**Membrane and organelle fraction versus cytosol in resting human CD4+ T cells (1 to 295 of 5906)**

Untouched CD4+CD25− T cells from healthy blood donors were fractionated without stimulation into cytosolic, nuclear and membrane fractions using a commercial compartment kit. The membrane fraction pools plasma membrane, endoplasmic reticulum, mitochondria and other membranous organelles. Comparing it with the cytosol shows which proteins sediment with membranes in resting T cells; quantification used isobaric tags against a pooled reference.

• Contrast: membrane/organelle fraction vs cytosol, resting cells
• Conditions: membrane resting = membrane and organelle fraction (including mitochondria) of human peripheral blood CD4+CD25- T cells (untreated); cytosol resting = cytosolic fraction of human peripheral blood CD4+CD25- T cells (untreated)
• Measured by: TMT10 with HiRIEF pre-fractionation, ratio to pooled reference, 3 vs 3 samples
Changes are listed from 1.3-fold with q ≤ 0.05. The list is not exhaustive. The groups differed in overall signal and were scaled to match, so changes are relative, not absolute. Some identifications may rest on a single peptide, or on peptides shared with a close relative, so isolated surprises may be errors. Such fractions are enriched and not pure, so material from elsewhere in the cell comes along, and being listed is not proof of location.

Of 7558 proteins compared, 2946 were higher and 2960 lower in “membrane resting” than in “cytosol resting”.

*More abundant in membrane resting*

| gene | description | fold change | same direction in |
| --- | --- | --- | --- |
| MALSU1 | Mitochondrial assembly of ribosomal large subunit protein 1 | 34-fold | 2/2 |
| DERL1 | derlin 1 | 33-fold | 3/3 |
| NOMO1 | BOS complex subunit NOMO1 | 28-fold | 3/3 |
| LMBR1 | limb development membrane protein 1 | 22-fold | 2/2 |
| PYURF | Protein preY, mitochondrial | 21-fold | 3/3 |
| MT-ND2 | NADH-ubiquinone oxidoreductase chain 2 | 17-fold | 2/2 |
| UNC93B1 | Protein unc-93 homolog B1 | 17-fold | 3/3 |
| MT-ND5 | NADH-ubiquinone oxidoreductase chain 5 | 16-fold | 3/3 |
| PIGBOS1 | Protein PIGBOS1 | 15-fold | 3/3 |
| ENSP00000477762.1 | Hydroxyacyl-thioester dehydratase type 2, mitochondrial | 15-fold | 3/3 |
| JTB | Protein JTB | 14-fold | 3/3 |
| FAM241A | Uncharacterized protein FAM241A | 14-fold | 2/2 |
| MRPS21 | Small ribosomal subunit protein bS21m | 14-fold | 3/3 |
| ARMC10 | Armadillo repeat-containing protein 10 | 13-fold | 3/3 |
| AURKAIP1 | Small ribosomal subunit protein mS38 | 13-fold | 3/3 |
| CERS6 | Ceramide synthase 6 | 13-fold | 3/3 |
| ETFRF1 | Electron transfer flavoprotein regulatory factor 1 | 13-fold | 3/3 |
| ELOVL1 | Very long chain fatty acid elongase 1 | 13-fold | 2/2 |
| MRPL34 | Large ribosomal subunit protein bL34m | 13-fold | 3/3 |
| POMK | Protein O-mannose kinase | 12-fold | 3/3 |
| CYCS | cytochrome c, somatic | 12-fold | 3/3 |
| C1QBP | Complement component 1 Q subcomponent-binding protein, mitochondrial | 12-fold | 3/3 |
| MT-ND1 | NADH-ubiquinone oxidoreductase chain 1 | 12-fold | 2/2 |
| TIMM23B | translocase of inner mitochondrial membrane 23 homolog B | 12-fold | 2/2 |
| FITM2 | Acyl-coenzyme A diphosphatase FITM2 | 11-fold | 2/2 |
| SLC35D2 | solute carrier family 35 member D2 | 11-fold | 3/3 |
| DUT | Deoxyuridine 5'-triphosphate nucleotidohydrolase, mitochondrial | 11-fold | 3/3 |
| PET100 | PET100 homolog | 11-fold | 2/2 |
| UQCC4 | Ubiquinol-cytochrome c reductase complex assembly factor 4 | 10-fold | 3/3 |
| MTCH2 | mitochondrial carrier 2 | 9.8-fold | 2/2 |
| MT-CO1 | Cytochrome c oxidase subunit 1 | 9.8-fold | 2/2 |
| COA4 | Cytochrome c oxidase assembly factor 4 homolog, mitochondrial | 9.7-fold | 3/3 |
| YBEY | Endoribonuclease YbeY | 9.7-fold | 2/2 |
| GALNT6 | Polypeptide N-acetylgalactosaminyltransferase 6 | 9.6-fold | 3/3 |
| TMEM165 | Putative divalent cation/proton antiporter TMEM165 | 9.4-fold | 3/3 |
| NDUFAB1 | Acyl carrier protein, mitochondrial | 9.4-fold | 3/3 |
| HACD4 | Very-long-chain (3R)-3-hydroxyacyl-CoA dehydratase 4 | 9.4-fold | 3/3 |
| TMEM189 | transmembrane protein 189 | 9.4-fold | 3/3 |
| TSPAN31 | tetraspanin 31 | 9.3-fold | 3/3 |
| BRI3BP | BRI3-binding protein | 9.3-fold | 3/3 |
| CLPTM1 | Putative lipid scramblase CLPTM1 | 9.3-fold | 3/3 |
| PTRH2 | Peptidyl-tRNA hydrolase 2, mitochondrial | 9.3-fold | 3/3 |
| CHCHD4 | Mitochondrial intermembrane space import and assembly protein 40 | 9.3-fold | 3/3 |
| LMF1 | lipase maturation factor 1 | 9.2-fold | 3/3 |
| EBP | 3-beta-hydroxysteroid-Delta(8),Delta(7)-isomerase | 9.1-fold | 3/3 |
| COX7B | cytochrome c oxidase subunit 7B | 8.9-fold | 3/3 |
| COA1 | Cytochrome c oxidase assembly factor 1 homolog | 8.9-fold | 3/3 |
| ENSP00000390331.1 |  | 8.9-fold | 3/3 |
| SLC18B1 | MFS-type transporter SLC18B1 | 8.9-fold | 2/2 |
| FCGR3B | Fc fragment of IgG receptor IIIb | 8.8-fold | 2/2 |
| NDUFA5 | NADH dehydrogenase [ubiquinone] 1 alpha subcomplex subunit 5 | 8.8-fold | 3/3 |
| CORO7-PAM16 | CORO7-PAM16 readthrough | 8.8-fold | 3/3 |
| SLC39A7 | solute carrier family 39 member 7 | 8.7-fold | 3/3 |
| COQ3 | Ubiquinone biosynthesis O-methyltransferase, mitochondrial | 8.7-fold | 3/3 |
| INSIG2 | Insulin-induced gene 2 protein | 8.6-fold | 2/2 |
| ARLN | Sarcoplasmic/endoplasmic reticulum calcium ATPase regulator ARLN | 8.5-fold | 3/3 |
| INPP5K | Inositol polyphosphate 5-phosphatase K | 8.5-fold | 3/3 |
| SURF4 | Surfeit locus protein 4 | 8.5-fold | 3/3 |
| COX17 | Cytochrome c oxidase copper chaperone | 8.4-fold | 3/3 |
| NIPA1 | Magnesium transporter NIPA1 | 8.4-fold | 2/2 |
| NDUFAF6 | NADH dehydrogenase (ubiquinone) complex I, assembly factor 6 | 8.4-fold | 3/3 |
| FAAH2 | Fatty-acid amide hydrolase 2 | 8.4-fold | 2/2 |
| PNKD | Probable thioesterase PNKD | 8.3-fold | 3/3 |
| TXN2 | Thioredoxin, mitochondrial | 8.3-fold | 3/3 |
| IDH3A | isocitrate dehydrogenase 3 (NAD(+)) alpha | 8.3-fold | 3/3 |
| MFF | Mitochondrial fission factor | 8.3-fold | 3/3 |
| TNFRSF4 | Tumor necrosis factor receptor superfamily member 4 | 8.3-fold | 2/2 |
| TMEM222 | transmembrane protein 222 | 8.2-fold | 3/3 |
| ALG11 | GDP-Man:Man(3)GlcNAc(2)-PP-Dol alpha-1,2-mannosyltransferase | 8.2-fold | 3/3 |
| ATP5MK | ATP synthase F(0) complex subunit k, mitochondrial | 8.1-fold | 3/3 |
| DHCR7 | 7-dehydrocholesterol reductase | 8.1-fold | 3/3 |
| MRPL32 | Large ribosomal subunit protein bL32m | 8.1-fold | 3/3 |
| LYRM7 | Complex III assembly factor LYRM7 | 8.1-fold | 3/3 |
| CCR6 | C-C chemokine receptor type 6 | 8-fold | 3/3 |
| TMEM259 | Membralin | 8-fold | 2/2 |
| ISOC2 | Isochorismatase domain-containing protein 2 | 8-fold | 3/3 |
| VDAC1 | Non-selective voltage-gated ion channel VDAC1 | 8-fold | 3/3 |
| ATP5PF | ATP synthase peripheral stalk subunit F6, mitochondrial | 7.9-fold | 3/3 |
| PIGM | GPI alpha-1,4-mannosyltransferase I, catalytic subunit | 7.9-fold | 3/3 |
| TRAM1 | translocation associated membrane protein 1 | 7.9-fold | 3/3 |
| NDUFAF1 | Complex I intermediate-associated protein 30, mitochondrial | 7.9-fold | 3/3 |
| JAGN1 | jagunal homolog 1 | 7.9-fold | 3/3 |
| SLC25A52 | Mitochondrial nicotinamide adenine dinucleotide transporter SLC25A52 | 7.9-fold | 3/3 |
| SLC39A9 | Zinc transporter ZIP9 | 7.9-fold | 2/2 |
| TRMT61B | tRNA (adenine(58)-N(1))-methyltransferase, mitochondrial | 7.8-fold | 3/3 |
| VDAC3 | Non-selective voltage-gated ion channel VDAC3 | 7.8-fold | 3/3 |
| RMDN1 | Regulator of microtubule dynamics protein 1 | 7.8-fold | 3/3 |
| TGOLN2 | Trans-Golgi network integral membrane protein 2 | 7.8-fold | 3/3 |
| FAM185A | Protein FAM185A | 7.8-fold | 3/3 |
| ANKH | Mineralization regulator ANKH | 7.8-fold | 3/3 |
| MRPL49 | Large ribosomal subunit protein mL49 | 7.8-fold | 3/3 |
| TAP1 | Antigen peptide transporter 1 | 7.7-fold | 3/3 |
| CMC1 | COX assembly mitochondrial protein homolog | 7.7-fold | 3/3 |
| NDUFA3 | NADH dehydrogenase [ubiquinone] 1 alpha subcomplex subunit 3 | 7.6-fold | 3/3 |
| SLC25A30 | Kidney mitochondrial carrier protein 1 | 7.6-fold | 3/3 |
| GFER | FAD-linked sulfhydryl oxidase ALR | 7.5-fold | 3/3 |
| MMAB | Corrinoid adenosyltransferase MMAB | 7.5-fold | 3/3 |
| COQ7 | coenzyme Q7, hydroxylase | 7.5-fold | 3/3 |
| NIPSNAP3A | Protein NipSnap homolog 3A | 7.5-fold | 3/3 |
| ETFDH | Electron transfer flavoprotein-ubiquinone oxidoreductase, mitochondrial | 7.5-fold | 3/3 |
| FKBP8 | Peptidyl-prolyl cis-trans isomerase FKBP8 | 7.4-fold | 3/3 |
| NDUFS5 | NADH dehydrogenase [ubiquinone] iron-sulfur protein 5 | 7.4-fold | 3/3 |
| TOMM22 | Mitochondrial import receptor subunit TOM22 homolog | 7.4-fold | 3/3 |
| TIMM22 | Mitochondrial import inner membrane translocase subunit Tim22 | 7.4-fold | 3/3 |
| OAT | Ornithine aminotransferase, mitochondrial | 7.4-fold | 3/3 |
| ACADSB | Short/branched chain specific acyl-CoA dehydrogenase, mitochondrial | 7.4-fold | 3/3 |
| CMC4 | Cx9C motif-containing protein 4 | 7.4-fold | 3/3 |
| MT-CO3 | Cytochrome c oxidase subunit 3 | 7.4-fold | 3/3 |
| SLC35F6 | Solute carrier family 35 member F6 | 7.3-fold | 3/3 |
| PEX14 | Peroxisomal membrane protein PEX14 | 7.3-fold | 3/3 |
| MRPS6 | Small ribosomal subunit protein bS6m | 7.3-fold | 3/3 |
| GADD45GIP1 | Large ribosomal subunit protein mL64 | 7.3-fold | 3/3 |
| ECH1 | Delta(3,5)-Delta(2,4)-dienoyl-CoA isomerase, mitochondrial | 7.2-fold | 3/3 |
| MRPL41 | Large ribosomal subunit protein mL41 | 7.2-fold | 3/3 |
| NDUFB5 | NADH dehydrogenase [ubiquinone] 1 beta subcomplex subunit 5, mitochondrial | 7.2-fold | 3/3 |
| PTTG1IP | pituitary tumor-transforming 1 interacting protein | 7.2-fold | 3/3 |
| UQCRB | Cytochrome b-c1 complex subunit 7 | 7.2-fold | 3/3 |
| LYRM9 | LYR motif-containing protein 9 | 7.2-fold | 3/3 |
| METTL9 | methyltransferase like 9 | 7.1-fold | 3/3 |
| DHRSX | dehydrogenase/reductase X-linked | 7.1-fold | 3/3 |
| SLC8B1 | solute carrier family 8 member B1 | 7.1-fold | 3/3 |
| SLC25A26 | Mitochondrial S-adenosylmethionine carrier protein | 7-fold | 2/2 |
| HM13 | Signal peptide peptidase | 7-fold | 3/3 |
| SMIM12 | Small integral membrane protein 12 | 7-fold | 3/3 |
| MPDU1 | mannose-P-dolichol utilization defect 1 | 7-fold | 3/3 |
| OCIAD2 | OCIA domain-containing protein 2 | 7-fold | 3/3 |
| MRPL39 | Large ribosomal subunit protein mL39 | 7-fold | 3/3 |
| UQCC2 | ubiquinol-cytochrome c reductase complex assembly factor 2 | 7-fold | 3/3 |
| SLC39A1 | solute carrier family 39 member 1 | 6.9-fold | 2/2 |
| EXOG | Nuclease EXOG, mitochondrial | 6.9-fold | 3/3 |
| VAPA | Vesicle-associated membrane protein-associated protein A | 6.9-fold | 3/3 |
| KDSR | 3-ketodihydrosphingosine reductase | 6.9-fold | 3/3 |
| OXA1L | Mitochondrial inner membrane protein OXA1L | 6.9-fold | 3/3 |
| CANX | Calnexin | 6.9-fold | 3/3 |
| AREL1 | apoptosis resistant E3 ubiquitin protein ligase 1 | 6.8-fold | 3/3 |
| MARS2 | Methionine--tRNA ligase, mitochondrial | 6.8-fold | 3/3 |
| MRPL10 | Large ribosomal subunit protein uL10m | 6.8-fold | 3/3 |
| MRPL51 | Large ribosomal subunit protein mL51 | 6.8-fold | 3/3 |
| SDHB | succinate dehydrogenase complex iron sulfur subunit B | 6.8-fold | 3/3 |
| GDAP1 | Ganglioside-induced differentiation-associated protein 1 | 6.8-fold | 3/3 |
| VDAC2 | Non-selective voltage-gated ion channel VDAC2 | 6.8-fold | 3/3 |
| MGAT5 | Alpha-1,6-mannosylglycoprotein 6-beta-N-acetylglucosaminyltransferase A | 6.8-fold | 2/2 |
| MTIF2 | Translation initiation factor IF-2, mitochondrial | 6.8-fold | 3/3 |
| GRPEL2 | GrpE protein homolog 2, mitochondrial | 6.8-fold | 3/3 |
| SPCS1 | signal peptidase complex subunit 1 | 6.8-fold | 3/3 |
| MTERF4 | Transcription termination factor 4, mitochondrial | 6.7-fold | 3/3 |
| STBD1 | Starch-binding domain-containing protein 1 | 6.7-fold | 3/3 |
| YARS2 | Tyrosine--tRNA ligase, mitochondrial | 6.7-fold | 3/3 |

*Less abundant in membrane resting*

| gene | name | fold change | same direction in |
| --- | --- | --- | --- |
| MT2A | Metallothionein-2 | 7.8-fold | 3/3 |
| TMSB4X | Thymosin beta-4 | 6.4-fold | 3/3 |
| SENP8 | Sentrin-specific protease 8 | 6.3-fold | 2/2 |
| DNM2 | Dynamin-2 | 6.3-fold | 3/3 |
| CAP1 | Adenylyl cyclase-associated protein 1 | 5.8-fold | 3/3 |
| PKIA | cAMP-dependent protein kinase inhibitor alpha | 5.7-fold | 2/2 |
| ENSP00000411923.1 | Mitogen-activated protein kinase kinase kinase MLT | 5.6-fold | 2/2 |
| CASP10 | Caspase-10 | 5.6-fold | 3/3 |
| NMRK1 | Nicotinamide riboside kinase 1 | 5.3-fold | 3/3 |
| EIF2B4 | Translation initiation factor eIF2B subunit delta | 5.2-fold | 3/3 |
| NAA15 | N-alpha-acetyltransferase 15, NatA auxiliary subunit | 5.1-fold | 3/3 |
| ARL2BP | ADP-ribosylation factor-like protein 2-binding protein | 4.9-fold | 3/3 |
| DDX19B | ATP-dependent RNA helicase DDX19B | 4.9-fold | 2/2 |
| EIF2B4 | eukaryotic translation initiation factor 2B subunit delta | 4.9-fold | 3/3 |
| NUDCD2 | NudC domain-containing protein 2 | 4.8-fold | 3/3 |
| PRKCB | protein kinase C beta | 4.8-fold | 3/3 |
| TUBA1C | tubulin alpha 1c | 4.8-fold | 3/3 |
| PDCD6IP | programmed cell death 6 interacting protein | 4.8-fold | 2/2 |
| GSTM3 | Glutathione S-transferase Mu 3 | 4.7-fold | 3/3 |
| MPI | mannose phosphate isomerase | 4.7-fold | 3/3 |
| RWDD1 | RWD domain-containing protein 1 | 4.7-fold | 3/3 |
| FNTA | Protein farnesyltransferase/geranylgeranyltransferase type-1 subunit alpha | 4.7-fold | 3/3 |
| NRBP1 | Nuclear receptor-binding protein | 4.7-fold | 3/3 |
| OTUB1 | Ubiquitin thioesterase OTUB1 | 4.6-fold | 3/3 |
| PRUNE1 | Exopolyphosphatase PRUNE1 | 4.6-fold | 3/3 |
| ARHGDIB | Rho GDP-dissociation inhibitor 2 | 4.6-fold | 3/3 |
| POLR2M | polymerase (RNA) II subunit M | 4.6-fold | 3/3 |
| RIMOC1 | RAB7A-interacting MON1-CCZ1 complex subunit 1 | 4.5-fold | 3/3 |
| RPLP1 | Large ribosomal subunit protein P1 | 4.5-fold | 3/3 |
| NAT1 | Arylamine N-acetyltransferase 1 | 4.5-fold | 3/3 |
| CARD16 | caspase recruitment domain family member 16 | 4.5-fold | 3/3 |
| GSTM2 | Glutathione S-transferase Mu 2 | 4.4-fold | 3/3 |
| DYNLT1 | dynein light chain Tctex-type 1 | 4.4-fold | 3/3 |
| NRBP2 | Nuclear receptor-binding protein 2 | 4.4-fold | 3/3 |
| TKFC | Triokinase/FMN cyclase | 4.4-fold | 3/3 |
| UBA7 | Ubiquitin-like modifier-activating enzyme 7 | 4.4-fold | 3/3 |
| UBE2B | ubiquitin conjugating enzyme E2 B | 4.4-fold | 3/3 |
| AARS1 | Alanine--tRNA ligase, cytoplasmic | 4.4-fold | 3/3 |
| IKBKB | Inhibitor of nuclear factor kappa-B kinase subunit beta | 4.4-fold | 3/3 |
| MTPN | Myotrophin | 4.4-fold | 3/3 |
| STARD5 | StAR-related lipid transfer protein 5 | 4.4-fold | 3/3 |
| GGACT | Gamma-glutamylaminecyclotransferase | 4.4-fold | 3/3 |
| CLIC1 | Chloride intracellular channel protein 1 | 4.3-fold | 3/3 |
| NAGK | N-acetylglucosamine kinase | 4.3-fold | 3/3 |
| RBKS | Ribokinase | 4.3-fold | 2/2 |
| CDC34 | cell division cycle 34 | 4.3-fold | 2/2 |
| SH3BGRL | Adapter SH3BGRL | 4.3-fold | 3/3 |
| SMS | Spermine synthase | 4.3-fold | 3/3 |
| IFRD2 | Interferon-related developmental regulator 2 | 4.3-fold | 3/3 |
| CAB39L | calcium binding protein 39 like | 4.3-fold | 3/3 |
| UBE2N | Ubiquitin-conjugating enzyme E2 N | 4.3-fold | 3/3 |
| CDC37 | cell division cycle 37 | 4.3-fold | 2/2 |
| TAGLN2 | Transgelin-2 | 4.3-fold | 3/3 |
| NUTF2 | Nuclear transport factor 2 | 4.3-fold | 3/3 |
| TPM2 | tropomyosin 2 (beta) | 4.3-fold | 3/3 |
| MAPK14 | Mitogen-activated protein kinase 14 | 4.3-fold | 3/3 |
| GLRX | Glutaredoxin-1 | 4.3-fold | 3/3 |
| RPE | Ribulose-phosphate 3-epimerase | 4.3-fold | 3/3 |
| PGK1 | Phosphoglycerate kinase 1 | 4.3-fold | 3/3 |
| GOT1 | Aspartate aminotransferase, cytoplasmic | 4.3-fold | 3/3 |
| RPL26 | ribosomal protein L26 | 4.2-fold | 2/2 |
| TUBA4B | Tubulin-like protein alpha-4B | 4.2-fold | 3/3 |
| TSC22D4 | TSC22 domain family protein 4 | 4.2-fold | 3/3 |
| DPH3 | Diphthamide biosynthesis protein 3 | 4.2-fold | 2/2 |
| RRM2B | Ribonucleoside-diphosphate reductase subunit M2 B | 4.2-fold | 3/3 |
| S100A11 | Protein S100-A11 | 4.2-fold | 3/3 |
| MYLK4 | Myosin light chain kinase family member 4 | 4.2-fold | 3/3 |
| GFPT1 | Glutamine--fructose-6-phosphate aminotransferase [isomerizing] 1 | 4.2-fold | 3/3 |
| S100A4 | Protein S100-A4 | 4.2-fold | 3/3 |
| UCHL3 | Ubiquitin carboxyl-terminal hydrolase isozyme L3 | 4.2-fold | 3/3 |
| COTL1 | Coactosin-like protein | 4.2-fold | 3/3 |
| GCLC | glutamate-cysteine ligase catalytic subunit | 4.2-fold | 3/3 |
| LDHB | L-lactate dehydrogenase B chain | 4.2-fold | 3/3 |
| MVK | mevalonate kinase | 4.2-fold | 3/3 |
| MAP2K6 | Dual specificity mitogen-activated protein kinase kinase 6 | 4.2-fold | 3/3 |
| C11orf54 | Ester hydrolase C11orf54 | 4.2-fold | 3/3 |
| KDM8 | Bifunctional peptidase and arginyl-hydroxylase JMJD5 | 4.2-fold | 3/3 |
| H3C1 | Histone H3.1 | 4.2-fold | 2/2 |
| CHRAC1 | chromatin accessibility complex 1 | 4.1-fold | 3/3 |
| GMFB | Glia maturation factor beta | 4.1-fold | 3/3 |
| ADK | Adenosine kinase | 4.1-fold | 3/3 |
| DPH6 | Diphthine--ammonia ligase | 4.1-fold | 3/3 |
| GSKIP | GSK3B interacting protein | 4.1-fold | 3/3 |
| PYCARD | Apoptosis-associated speck-like protein containing a CARD | 4.1-fold | 3/3 |
| POTEF | POTE ankyrin domain family member F | 4.1-fold | 3/3 |
| TUBA4A | Tubulin alpha-4A chain | 4.1-fold | 3/3 |
| CBR1 | Carbonyl reductase [NADPH] 1 | 4.1-fold | 3/3 |
| HOPX | Homeodomain-only protein | 4.1-fold | 3/3 |
| PGLS | 6-phosphogluconolactonase | 4.1-fold | 3/3 |
| GSTP1 | Glutathione S-transferase P | 4.1-fold | 3/3 |
| ATG4B | Cysteine protease ATG4B | 4.1-fold | 3/3 |
| DNM1L | Dynamin-1-like protein | 4.1-fold | 3/3 |
| QNG1 | Queuosine 5'-phosphate N-glycosylase/hydrolase | 4.1-fold | 3/3 |
| ENOPH1 | Enolase-phosphatase E1 | 4.1-fold | 3/3 |
| EEF1A2 | Elongation factor 1-alpha 2 | 4.1-fold | 3/3 |
| PGAM1 | Phosphoglycerate mutase 1 | 4.1-fold | 3/3 |
| PFN2 | profilin 2 | 4.1-fold | 3/3 |
| INPP1 | Inositol polyphosphate 1-phosphatase | 4.1-fold | 3/3 |
| MAP2K1 | Dual specificity mitogen-activated protein kinase kinase 1 | 4.1-fold | 3/3 |
| PDPK1 | 3-phosphoinositide dependent protein kinase 1 | 4.1-fold | 3/3 |
| TUBB4B | Tubulin beta-4B chain | 4.1-fold | 3/3 |
| ZFAND1 | AN1-type zinc finger protein 1 | 4.1-fold | 3/3 |
| MYH9 | Myosin-9 | 4.1-fold | 3/3 |
| CSE1L | Exportin-2 | 4.1-fold | 3/3 |
| SMYD5 | Protein-lysine N-trimethyltransferase SMYD5 | 4-fold | 3/3 |
| ENO1 | Alpha-enolase | 4-fold | 3/3 |
| IMPACT | Protein IMPACT | 4-fold | 3/3 |
| RAP1GDS1 | Rap1 GTPase-GDP dissociation stimulator 1 | 4-fold | 3/3 |
| PHPT1 | 14 kDa phosphohistidine phosphatase | 4-fold | 3/3 |
| TUBB | Tubulin beta chain | 4-fold | 3/3 |
| MOCS3 | Adenylyltransferase and sulfurtransferase MOCS3 | 4-fold | 3/3 |
| GSK3A | glycogen synthase kinase 3 alpha | 4-fold | 3/3 |
| GCHFR | GTP cyclohydrolase 1 feedback regulatory protein | 4-fold | 3/3 |
| DNM3 | dynamin 3 | 4-fold | 2/2 |
| GDI1 | Rab GDP dissociation inhibitor alpha | 4-fold | 3/3 |
| SEPTIN2 | Septin-2 | 4-fold | 3/3 |
| MYH14 | Myosin-14 | 4-fold | 3/3 |
| ANXA1 | Annexin A1 | 4-fold | 3/3 |
| TPI1 | Triosephosphate isomerase | 4-fold | 3/3 |
| FHL1 | four and a half LIM domains 1 | 4-fold | 3/3 |
| NCF4 | neutrophil cytosolic factor 4 | 4-fold | 2/2 |
| GDI2 | Rab GDP dissociation inhibitor beta | 4-fold | 3/3 |
| CASP6 | Caspase-6 | 4-fold | 3/3 |
| TTC27 | Tetratricopeptide repeat protein 27 | 4-fold | 3/3 |
| ADSS2 | Adenylosuccinate synthetase isozyme 2 | 3.9-fold | 3/3 |
| TXNDC17 | Thioredoxin domain-containing protein 17 | 3.9-fold | 3/3 |
| TBC1D4 | TBC1 domain family member 4 | 3.9-fold | 3/3 |
| RABGGTB | Geranylgeranyl transferase type-2 subunit beta | 3.9-fold | 3/3 |
| PRKCA | Protein kinase C alpha type | 3.9-fold | 3/3 |
| LTA4H | Leukotriene A-4 hydrolase | 3.9-fold | 3/3 |
| STAT5B | Signal transducer and activator of transcription 5B | 3.9-fold | 3/3 |
| PRDX6 | Peroxiredoxin-6 | 3.9-fold | 3/3 |
| SRM | Spermidine synthase | 3.9-fold | 3/3 |
| CFAP36 | Cilia- and flagella-associated protein 36 | 3.9-fold | 3/3 |
| SEPTIN6 | Septin-6 | 3.9-fold | 3/3 |
| PGGT1B | Geranylgeranyl transferase type-1 subunit beta | 3.9-fold | 3/3 |
| NAMPT | Nicotinamide phosphoribosyltransferase | 3.9-fold | 3/3 |
| PGM2L1 | Glucose 1,6-bisphosphate synthase | 3.9-fold | 3/3 |
| PMM2 | Phosphomannomutase 2 | 3.9-fold | 3/3 |
| PKM | Pyruvate kinase PKM | 3.9-fold | 3/3 |
| PPME1 | Protein phosphatase methylesterase 1 | 3.9-fold | 3/3 |
| RABGGTA | Geranylgeranyl transferase type-2 subunit alpha | 3.9-fold | 3/3 |
| FRY | FRY microtubule binding protein | 3.9-fold | 2/2 |
| CTPS1 | CTP synthase 1 | 3.9-fold | 3/3 |
| NME1 | Nucleoside diphosphate kinase A | 3.9-fold | 3/3 |
| ARHGDIA | Rho GDP-dissociation inhibitor 1 | 3.9-fold | 3/3 |
| LDHA | L-lactate dehydrogenase A chain | 3.9-fold | 3/3 |

Mitochondrial proteins dominate the enriched side, including the mitochondrially encoded complex I subunits MT-ND1, MT-ND2 and MT-ND5, mitoribosomal proteins, TIMM23B and cytochrome c, alongside ER membrane proteins such as DERL1, NOMO1, ELOVL1 and CERS6. Soluble cytosolic proteins including thymosin beta-4, CAP1, ARHGDIB and glutathione S-transferases are lower. Because this fraction mixes several organelles, enrichment here does not say which membrane a protein sits on.